**Aconitate hydratase, mitochondrial (Acon) in Drosophila melanogaster**

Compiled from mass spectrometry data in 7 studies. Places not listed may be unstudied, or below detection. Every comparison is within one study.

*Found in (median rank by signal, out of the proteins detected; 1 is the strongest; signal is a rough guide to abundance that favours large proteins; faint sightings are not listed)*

  midgut; no. 47 of 1900 (2 studies, 42 to 52)
  trachea; no. 48 of 700 (1 study)
  female reproductive tract; no. 130 of 1700 (1 study)
  S2R+ cells; no. 250 of 4200 (1 study)
  male accessory gland; no. 260 of 1500 (1 study)

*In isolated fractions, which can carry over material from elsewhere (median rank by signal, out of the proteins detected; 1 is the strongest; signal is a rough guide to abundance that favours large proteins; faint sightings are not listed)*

  L2-4 cells, membranes; no. 210 of 3900 (1 study)
  L2-4 cells, soluble nuclear extract; no. 320 of 3800 (1 study)
  L2-4 cells, chromatin; no. 380 of 3400 (1 study)
  S2 cells, lipid droplets; no. 620 of 4100 (1 study)
  L2-4 cells, cytoplasm; no. 590 of 3300 (1 study)
  L2-4 cells, final pellet; no. 820 of 3300 (1 study)

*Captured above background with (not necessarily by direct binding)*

  Golgi Mgat2-TurboID vs cytosolic V5-TurboID labeling — NeutrAvidin pull-downs of biotinylated proteins from fat body of Drosophila melanogaster larvae 6 h after wing imaginal disc ablation — 14× (n=3)
  ER BirA*G3-ER vs cytosolic V5-TurboID labeling — NeutrAvidin pull-downs of biotinylated proteins from fat body of Drosophila melanogaster larvae 6 h after wing imaginal disc ablation — 12× (n=3)